# PDHA2, Pyruvate dehydrogenase E1 component subunit alpha, Chlorocebus sabaeus [A0A0D9S9Q6]

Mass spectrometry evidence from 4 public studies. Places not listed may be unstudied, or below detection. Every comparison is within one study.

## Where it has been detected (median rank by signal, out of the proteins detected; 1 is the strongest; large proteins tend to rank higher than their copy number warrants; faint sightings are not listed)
COS-7 cells: #1500 of 7900 (1 study)
Vero E6 cells: #2000 of 5100 (2 studies, 1700 to 2400)
Vero E6 cells (Chlorocebus sabaeus with Severe acute respiratory syndrome coronavirus 2): #2300 of 4400 (3 studies, 1300 to 2400)